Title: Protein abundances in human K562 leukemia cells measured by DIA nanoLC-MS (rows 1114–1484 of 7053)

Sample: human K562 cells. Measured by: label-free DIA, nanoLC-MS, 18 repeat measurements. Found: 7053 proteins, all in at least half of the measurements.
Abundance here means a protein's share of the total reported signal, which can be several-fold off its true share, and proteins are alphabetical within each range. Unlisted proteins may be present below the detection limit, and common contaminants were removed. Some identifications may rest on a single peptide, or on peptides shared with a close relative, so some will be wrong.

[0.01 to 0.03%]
- L-aminoadipate-semialdehyde dehydrogenase-phosphopantetheinyl transferase (AASDHPPT)
- 3-ketoacyl-CoA thiolase, peroxisomal (ACAA1)
- Very long-chain specific acyl-CoA dehydrogenase, mitochondrial (ACADVL)
- Apoptotic chromatin condensation inducer in the nucleus (ACIN1)
- Aminoacylase-1 (ACY1)
- Double-stranded RNA-specific adenosine deaminase (ADAR)
- Adenosine kinase (ADK)
- Proteasomal ubiquitin receptor ADRM1 (ADRM1)
- Acylglycerol kinase, mitochondrial (AGK)
- Alkyldihydroxyacetonephosphate synthase, peroxisomal (AGPS)
- AH receptor-interacting protein (AIP)
- Anaphase-promoting complex subunit 2 (ANAPC2)
- Ankyrin-1 (ANK1)
- AP-1 complex subunit beta-1 (AP1B1)
- Acylamino-acid-releasing enzyme (APEH)
- Rho guanine nucleotide exchange factor 2 (ARHGEF2)
- Actin-related protein 2/3 complex subunit 2 (ARPC2)
- Actin-related protein 2/3 complex subunit 5-like protein (ARPC5L)
- Set1/Ash2 histone methyltransferase complex subunit ASH2 (ASH2L)
- V-type proton ATPase subunit d 1 (ATP6V0D1)
- V-type proton ATPase subunit G 1 (ATP6V1G1)
- Ataxin-7-like protein 3B (ATXN7L3B)
- B-cell receptor-associated protein 31 (BCAP31)
- Branched-chain-amino-acid aminotransferase, cytosolic (BCAT1)
- BRO1 domain-containing protein BROX (BROX)
- Protein BUD31 homolog (BUD31)
- C4b-binding protein alpha chain (C4BPA)
- Carbonic anhydrase-related protein (CA8)
- Calcineurin-binding protein cabin-1 (CABIN1)
- Calnexin (CANX)
- F-actin-capping protein subunit alpha-2 (CAPZA2)
- Histone-arginine methyltransferase CARM1 (CARM1)
- Calpastatin (CAST)
- Core-binding factor subunit beta (CBFB)
- Chromobox protein homolog 1 (CBX1)
- Chromobox protein homolog 5 (CBX5)
- Coiled-coil and C2 domain-containing protein 1B (CC2D1B)
- Cell division cycle and apoptosis regulator protein 1 (CCAR1)
- CD2-associated protein (CD2AP)
- CD59 glycoprotein (CD59)
- CD63 antigen (CD63)
- Cell division control protein 45 homolog (CDC45)
- Centromere protein F (CENPF)
- Mitochondrial intermembrane space import and assembly protein 40 (CHCHD4)
- Chromodomain-helicase-DNA-binding protein 4 (CHD4)
- CDGSH iron-sulfur domain-containing protein 1 (CISD1)
- Cytoskeleton-associated protein 5 (CKAP5)
- CLIP-associating protein 1 (CLASP1)
- Chloride intracellular channel protein 2 (CLIC2)
- Clathrin interactor 1 (CLINT1)
- Clathrin light chain B (CLTB)
- COX assembly mitochondrial protein 2 homolog (CMC2)
- Protein canopy homolog 2 (CNPY2)
- Coatomer subunit zeta-1 (COPZ1)
- Coronin-1B (CORO1B)
- Cytochrome c oxidase subunit 7C, mitochondrial (COX7C)
- Copine-3 (CPNE3)
- Cleavage and polyadenylation specificity factor subunit 1 (CPSF1)
- Cleavage and polyadenylation specificity factor subunit 3 (CPSF3)
- Quinone oxidoreductase (CRYZ)
- Casein kinase II subunit alpha (CSNK2A1)
- Casein kinase II subunit alpha' (CSNK2A2)
- Cathepsin B (CTSB)
- Cytoplasmic tRNA 2-thiolation protein 1 (CTU1)
- Cullin-1 (CUL1)
- Cullin-2 (CUL2)
- Cytochrome c1, heme protein, mitochondrial (CYC1)
- Aspartate--tRNA ligase, mitochondrial (DARS2)
- Dynactin subunit 1 (DCTN1)
- Probable ATP-dependent RNA helicase DDX47 (DDX47)
- ATP-dependent RNA helicase DDX50 (DDX50)
- Diablo IAP-binding mitochondrial protein (DIABLO)
- Dimethyladenosine transferase (DIMT1)
- DnaJ homolog subfamily C member 2 (DNAJC2)
- DnaJ homolog subfamily C member 8 (DNAJC8)
- Deoxynucleotidyltransferase terminal-interacting protein 2 (DNTTIP2)
- Deoxyhypusine hydroxylase (DOHH)
- Dr1-associated corepressor (DRAP1)
- EF-hand domain-containing protein D2 (EFHD2)
- EH domain-containing protein 1 (EHD1)
- Translation initiation factor eIF2B subunit epsilon (EIF2B5)
- Eukaryotic translation initiation factor 2D (EIF2D)
- Eukaryotic initiation factor 4A-II (EIF4A2)
- Emerin (EMD)
- Endonuclease G, mitochondrial (ENDOG)
- Exosome complex component CSL4 (EXOSC1)
- Exosome complex component 10 (EXOSC10)
- Exosome complex component RRP43 (EXOSC8)
- Exosome complex component RRP45 (EXOSC9)
- Protein FAM50A (FAM50A)
- Protein FAM98B (FAM98B)
- Mitochondrial fission 1 protein (FIS1)
- Flotillin-2 (FLOT2)
- FUN14 domain-containing protein 2 (FUNDC2)
- UDP-glucose 4-epimerase (GALE)
- Erythroid transcription factor (GATA1)
- Glycine cleavage system H protein, mitochondrial (GCSH)
- Gem-associated protein 5 (GEMIN5)
- Gamma-glutamylcyclotransferase (GGCT)
- Growth hormone-inducible transmembrane protein (GHITM)
- Glutaminase kidney isoform, mitochondrial (GLS)
- Glutamine synthetase (GLUL)
- Cytokine-like nuclear factor N-PAC (GLYR1)
- Geminin (GMNN)
- Guanine nucleotide-binding protein G(I)/G(S)/G(T) subunit beta-1 (GNB1)
- Glycerol-3-phosphate dehydrogenase, mitochondrial (GPD2)
- G-patch domain and KOW motifs-containing protein (GPKOW)
- Glutathione peroxidase 3 (GPX3)
- Glyoxylate reductase/hydroxypyruvate reductase (GRHPR)
- Gelsolin (GSN)
- Glutathione S-transferase kappa 1 (GSTK1)
- Transcription initiation factor IIA subunit 1 (GTF2A1)
- Histidine--tRNA ligase, cytoplasmic (HARS1)
- Holocytochrome c-type synthase (HCCS)
- 5'-deoxynucleotidase HDDC2 (HDDC2)
- Vigilin (HDLBP)
- E3 ubiquitin-protein ligase HERC2 (HERC2)
- Adenosine 5'-monophosphoramidase HINT1 (HINT1)
- Heterogeneous nuclear ribonucleoprotein H2 (HNRNPH2)
- Hydroxysteroid dehydrogenase-like protein 2 (HSDL2)
- Heat shock 70 kDa protein 14 (HSPA14)
- Heat shock 70 kDa protein 4L (HSPA4L)
- 17S U2 SnRNP complex component HTATSF1 (HTATSF1)
- Isoleucine--tRNA ligase, mitochondrial (IARS2)
- Isochorismatase domain-containing protein 1 (ISOC1)
- Integrin beta-1 (ITGB1)
- Kinesin-1 heavy chain (KIF5B)
- Importin subunit alpha-7 (KPNA6)
- Ragulator complex protein LAMTOR3 (LAMTOR3)
- Vesicular integral-membrane protein VIP36 (LMAN2)
- U6 snRNA-associated Sm-like protein LSm2 (LSM2)
- Protein LZIC (LZIC)
- Mitotic spindle assembly checkpoint protein MAD2A (MAD2L1)
- Dual specificity mitogen-activated protein kinase kinase 1 (MAP2K1)
- Dual specificity mitogen-activated protein kinase kinase 2 (MAP2K2)
- Protein MEMO1 (MEMO1)
- 7SK snRNA methylphosphate capping enzyme (MEPCE)
- Large ribosomal subunit protein bL17m (MRPL17)
- Large ribosomal subunit protein bL19m (MRPL19)
- Large ribosomal subunit protein mL45 (MRPL45)
- Large ribosomal subunit protein uL29m (MRPL47)
- Large ribosomal subunit protein mL50 (MRPL50)
- Large ribosomal subunit protein mL62 (MRPL58)
- Small ribosomal subunit protein mS22 (MRPS22)
- Small ribosomal subunit protein mS23 (MRPS23)
- Small ribosomal subunit protein bS6m (MRPS6)
- Poly(A) RNA polymerase, mitochondrial (MTPAP)
- Myb-binding protein 1A (MYBBP1A)
- Unconventional myosin-IXb (MYO9B)
- Gamma-soluble NSF attachment protein (NAPG)
- NADH dehydrogenase [ubiquinone] 1 alpha subcomplex subunit 10, mitochondrial (NDUFA10)
- NADH dehydrogenase [ubiquinone] 1 alpha subcomplex subunit 2 (NDUFA2)
- NADH dehydrogenase [ubiquinone] 1 alpha subcomplex subunit 5 (NDUFA5)
- NADH dehydrogenase [ubiquinone] 1 alpha subcomplex assembly factor 2 (NDUFAF2)
- NADH dehydrogenase [ubiquinone] iron-sulfur protein 8, mitochondrial (NDUFS8)
- NFU1 iron-sulfur cluster scaffold homolog, mitochondrial (NFU1)
- NF-kappa-B-repressing factor (NKRF)
- Nucleolar complex protein 3 homolog (NOC3L)
- 28S rRNA (cytosine(4447)-C(5))-methyltransferase (NOP2)
- NAD(P)H dehydrogenase [quinone] 1 (NQO1)
- GTPase NRas (NRAS)
- Ribosome biogenesis protein NSA2 homolog (NSA2)
- Sterol-4-alpha-carboxylate 3-dehydrogenase, decarboxylating (NSDHL)
- Vesicle-fusing ATPase (NSF)
- NudC domain-containing protein 1 (NUDCD1)
- NudC domain-containing protein 2 (NUDCD2)
- Diphosphoinositol polyphosphate phosphohydrolase 2 (NUDT4)
- Nuclear pore complex protein Nup107 (NUP107)
- Nuclear pore complex protein Nup155 (NUP155)
- Nuclear pore complex protein Nup160 (NUP160)
- Nucleoporin NUP188 (NUP188)
- Nuclear pore complex protein Nup205 (NUP205)
- Nucleoporin NUP35 (NUP35)
- Nucleoporin Nup37 (NUP37)
- Nucleoporin Nup43 (NUP43)
- Nuclear pore complex protein Nup50 (NUP50)
- Nuclear pore complex protein Nup88 (NUP88)
- UDP-N-acetylglucosamine--peptide N-acetylglucosaminyltransferase 110 kDa subunit (OGT)
- Ethanolamine-phosphate cytidylyltransferase (PCYT2)
- Programmed cell death protein 10 (PDCD10)
- Pescadillo homolog (PES1)
- ATP-dependent 6-phosphofructokinase, liver type (PFKL)
- 6-phosphogluconolactonase (PGLS)
- Phosphopentomutase (PGM2)
- PHD finger protein 6 (PHF6)
- Peptidyl-prolyl cis-trans isomerase NIMA-interacting 4 (PIN4)
- Plakophilin-3 (PKP3)
- Plectin (PLEC)
- Perilipin-2 (PLIN2)
- Plexin-A1 (PLXNA1)
- DNA-directed RNA polymerases I and III subunit RPAC1 (POLR1C)
- Peptidyl-prolyl cis-trans isomerase G (PPIG)
- Serine/threonine-protein phosphatase 2A 65 kDa regulatory subunit A beta isoform (PPP2R1B)
- Melanoma antigen preferentially expressed in tumors (PRAME)
- Prolyl endopeptidase (PREP)
- Protein kinase C beta type (PRKCB)
- Serine/threonine-protein kinase PRP4 homolog (PRP4K)
- Pre-mRNA-splicing factor 38A (PRPF38A)
- U4/U6 small nuclear ribonucleoprotein Prp4 (PRPF4)
- Proteasome subunit beta type-3 (PSMB3)
- 26S proteasome non-ATPase regulatory subunit 8 (PSMD8)
- PSME3-interacting protein (PSME3IP1)
- Proteasome assembly chaperone 2 (PSMG2)
- Paraspeckle component 1 (PSPC1)
- Pseudouridylate synthase 1 homolog (PUS1)
- Pseudouridylate synthase 7 homolog (PUS7)
- Periodic tryptophan protein 1 homolog (PWP1)
- Pyrroline-5-carboxylate reductase 3 (PYCR3)
- Dihydropteridine reductase (QDPR)
- Ras-related protein Rab-5C (RAB5C)
- Rab-like protein 6 (RABL6)
- Ras-related C3 botulinum toxin substrate 1 (RAC1)
- Ras-related C3 botulinum toxin substrate 2 (RAC2)
- UV excision repair protein RAD23 homolog A (RAD23A)
- Splicing factor 45 (RBM17)
- RNA-binding protein 4 (RBM4)
- RNA-binding motif protein, X chromosome (RBMX)
- REST corepressor 1 (RCOR1)
- Retinol dehydrogenase 13 (RDH13)
- Rho-related GTP-binding protein RhoC (RHOC)
- Mitochondrial Rho GTPase 2 (RHOT2)
- E3 ubiquitin-protein ligase RNF114 (RNF114)
- Large ribosomal subunit protein eL29 (RPL29)
- Ribosomal protein S6 kinase alpha-1 (RPS6KA1)
- Ribosomal RNA processing protein 1 homolog A (RRP1)
- RRP12-like protein (RRP12)
- RRP15-like protein (RRP15)
- U3 small nucleolar RNA-interacting protein 2 (RRP9)
- Probable ribosome biogenesis protein RLP24 (RSL24D1)
- RNA polymerase-associated protein RTF1 homolog (RTF1)
- Serine dehydratase-like (SDSL)
- Selenide, water dikinase 1 (SEPHS1)
- Septin-7 (SEPTIN7)
- Septin-8 (SEPTIN8)
- Septin-9 (SEPTIN9)
- Leukocyte elastase inhibitor (SERPINB1)
- Serpin B6 (SERPINB6)
- Serpin B9 (SERPINB9)
- Adapter SH3BGRL (SH3BGRL)
- SH3 domain-binding glutamic acid-rich-like protein 3 (SH3BGRL3)
- Electrogenic aspartate/glutamate antiporter SLC25A12, mitochondrial (SLC25A12)
- SWI/SNF-related matrix-associated actin-dependent regulator of chromatin subfamily B member 1 (SMARCB1)
- SWI/SNF-related matrix-associated actin-dependent regulator of chromatin subfamily E member 1 (SMARCE1)
- Structural maintenance of chromosomes protein 1A (SMC1A)
- Structural maintenance of chromosomes protein 3 (SMC3)
- Structural maintenance of chromosomes protein 4 (SMC4)
- WD40 repeat-containing protein SMU1 (SMU1)
- SNW domain-containing protein 1 (SNW1)
- Sorting nexin-1 (SNX1)
- Sorting nexin-3 (SNX3)
- Sorting nexin-5 (SNX5)
- Spectrin alpha chain, erythrocytic 1 (SPTA1)
- Signal recognition particle subunit SRP54 (SRP54)
- Signal recognition particle subunit SRP72 (SRP72)
- SRSF protein kinase 1 (SRPK1)
- Serine/arginine repetitive matrix protein 1 (SRRM1)
- Serine/arginine-rich splicing factor 11 (SRSF11)
- Protein SSXT (SS18)
- Translocon-associated protein subunit delta (SSR4)
- Protein SSX1 (SSX1)
- Double-stranded RNA-binding protein Staufen homolog 1 (STAU1)
- E3 ubiquitin-protein ligase CHIP (STUB1)
- Surfeit locus protein 4 (SURF4)
- FAST kinase domain-containing protein 4 (TBRG4)
- Poly(A) RNA polymerase GLD2 (TENT2)
- Dimethyladenosine transferase 2, mitochondrial (TFB2M)
- THO complex subunit 1 (THOC1)
- THO complex subunit 2 (THOC2)
- Mitochondrial import inner membrane translocase subunit Tim23 (TIMM23)
- Mitochondrial import inner membrane translocase subunit Tim8 B (TIMM8B)
- Mitochondrial import inner membrane translocase subunit Tim9 (TIMM9)
- TIP41-like protein (TIPRL)
- DNA topoisomerase 1 (TOP1)
- Tropomyosin alpha-1 chain (TPM1)
- Thiopurine S-methyltransferase (TPMT)
- Tripeptidyl-peptidase 1 (TPP1)
- Tripeptidyl-peptidase 2 (TPP2)
- Pre-rRNA-processing protein TSR1 homolog (TSR1)
- Tetratricopeptide repeat protein 4 (TTC4)
- Twinfilin-2 (TWF2)
- Thioredoxin domain-containing protein 17 (TXNDC17)
- Ubiquitin-conjugating enzyme E2 T (UBE2T)
- Nucleolar transcription factor 1 (UBTF)
- UBX domain-containing protein 1 (UBXN1)
- UBX domain-containing protein 7 (UBXN7)
- UTP--glucose-1-phosphate uridylyltransferase (UGP2)
- Uridine 5'-monophosphate synthase (UMPS)
- Cytochrome b-c1 complex subunit 7 (UQCRB)
- Ubiquitin carboxyl-terminal hydrolase 39 (USP39)
- Ubiquitin carboxyl-terminal hydrolase 7 (USP7)
- rRNA-processing protein UTP23 homolog (UTP23)
- WD repeat-containing protein 18 (WDR18)
- WD repeat-containing protein 3 (WDR3)
- WD repeat-containing protein 36 (WDR36)
- WD repeat-containing protein 43 (WDR43)
- WD repeat-containing protein 74 (WDR74)
- Exportin-7 (XPO7)
- Y-box-binding protein 3 (YBX3)
- Zinc finger CCCH domain-containing protein 15 (ZC3H15)
- Zinc finger protein 574 (ZNF574)
- Zinc finger protein ZPR1 (ZPR1)

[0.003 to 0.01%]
- Aflatoxin B1 aldehyde reductase member 2 (AKR7A2)
- AP-2 complex subunit sigma (AP2S1)
- MICOS complex subunit MIC26 (APOO)
- Copper transport protein ATOX1 (ATOX1)
- Bromodomain-containing protein 4 (BRD4)
- Translation initiation factor eIF2 assembly protein (CDC123)
- Calcium homeostasis endoplasmic reticulum protein (CHERP)
- Coilin (COIL)
- COP9 signalosome complex subunit 4 (COPS4)
- Coactosin-like protein (COTL1)
- DnaJ homolog subfamily B member 11 (DNAJB11)
- Dynamin-1 (DNM1)
- D-aminoacyl-tRNA deacylase 1 (DTD1)
- Erythroid differentiation-related factor 1 (EDRF1)
- Eukaryotic translation initiation factor 4E-binding protein 1 (EIF4EBP1)
- Enolase-phosphatase E1 (ENOPH1)
- Endoplasmic reticulum resident protein 44 (ERP44)
- Protein FAM136A (FAM136A)
- Ras GTPase-activating protein-binding protein 2 (G3BP2)
- HBS1-like protein (HBS1L)
- Heat shock factor-binding protein 1 (HSBP1)
- Protein HTATIP2 (HTATIP2)
- Insulin-degrading enzyme (IDE)
- Isopentenyl-diphosphate Delta-isomerase 1 (IDI1)
- Inosine-5'-monophosphate dehydrogenase 1 (IMPDH1)
- Small kinetochore-associated protein (KNSTRN)
- Lysosome-associated membrane glycoprotein 2 (LAMP2)
- LIM domain-binding protein 1 (LDB1)
- LIM domain and actin-binding protein 1 (LIMA1)
- Melanoma-associated antigen B1 (MAGEB1)
- Methyl-CpG-binding domain protein 3 (MBD3)
- Methylthioribose-1-phosphate isomerase (MRI1)
- Condensin complex subunit 1 (NCAPD2)
- Protein NDRG3 (NDRG3)
- NADH dehydrogenase [ubiquinone] 1 alpha subcomplex subunit 13 (NDUFA13)
- NADH dehydrogenase [ubiquinone] iron-sulfur protein 2, mitochondrial (NDUFS2)
- Na(+)/H(+) exchange regulatory cofactor NHE-RF1 (NHERF1)
- Nucleolar protein 6 (NOL6)
- Cleavage and polyadenylation specificity factor subunit 5 (NUDT21)
- Nucleoporin p54 (NUP54)
- Nuclear pore glycoprotein p62 (NUP62)
- Deubiquitinase OTUD6B (OTUD6B)
- RNA polymerase II-associated factor 1 homolog (PAF1)
- Platelet-activating factor acetylhydrolase IB subunit beta (PAFAH1B1)
- RNA-binding protein PNO1 (PNO1)
- RING-type E3 ubiquitin-protein ligase PPIL2 (PPIL2)
- Polyglutamine-binding protein 1 (PQBP1)
- Proteasome inhibitor PI31 subunit (PSMF1)
- Glycogen phosphorylase, brain form (PYGB)
- Ras-related protein Rab-1A (RAB1A)
- Radixin (RDX)
- Large ribosomal subunit protein eL19 (RPL19)
- Ribonuclease P protein subunit p30 (RPP30)
- SAP30-binding protein (SAP30BP)
- Sterol carrier protein 2 (SCP2)
- SWI/SNF complex subunit SMARCC1 (SMARCC1)
- Synaptosomal-associated protein 23 (SNAP23)
- Sorting nexin-6 (SNX6)
- Signal transducer and activator of transcription 3 (STAT3)
- Transmembrane 9 superfamily member 3 (TM9SF3)
- Targeting protein for Xklp2 (TPX2)
- tRNA methyltransferase 10 homolog C (TRMT10C)
- tRNA (uracil-5-)-methyltransferase homolog A (TRMT2A)
- Alpha-taxilin (TXLNA)
- Thioredoxin domain-containing protein 12 (TXNDC12)
- U3 small nucleolar RNA-associated protein 6 homolog (UTP6)
- Threonylcarbamoyl-AMP synthase (YRDC)
- Zinc finger CCCH domain-containing protein 4 (ZC3H4)
- Zinc finger CCCH-type antiviral protein 1 (ZC3HAV1)
- Zyxin (ZYX)